== Insoluble proteins of mouse Neuro-2a cells: 2.5 µM MG132 versus DMSO for 8 h ==

Mouse Neuro-2a neuroblastoma cells were exposed for 8 hours to 2.5 µM MG132 or to the DMSO solvent alone, and their insoluble protein fraction was compared. MG132 inhibits the proteasome, so ubiquitinated and misfolded proteins that it would normally destroy accumulate and can aggregate. The two cultures carried different SILAC isotope labels and were mixed before fractionation.

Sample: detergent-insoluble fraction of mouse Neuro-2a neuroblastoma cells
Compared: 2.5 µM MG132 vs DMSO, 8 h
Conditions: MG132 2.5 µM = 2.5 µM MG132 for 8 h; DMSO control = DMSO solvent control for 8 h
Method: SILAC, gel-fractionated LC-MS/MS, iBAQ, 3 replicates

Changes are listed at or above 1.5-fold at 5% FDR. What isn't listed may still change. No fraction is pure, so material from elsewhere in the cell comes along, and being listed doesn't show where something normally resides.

Of 616 proteins compared, 4 were higher and none lower in “MG132 2.5 µM” than in “DMSO control”.

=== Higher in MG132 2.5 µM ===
Maged1 (Melanoma-associated antigen D1)  6.7×
Fv4 (MLV-related proviral Env polyprotein)  4.3×
Psma5 (Proteasome subunit alpha type-5)  4×
Psma6 (Proteasome subunit alpha type-6)  3.8×

Two proteasome core subunits, Psma5 and Psma6, become more insoluble, as does Maged1. Fv4 is the envelope protein of an endogenous murine leukemia provirus carried in the mouse genome. Because only the insoluble fraction was compared, a rise may mean that a protein has moved out of solution rather than that the cell makes more of it.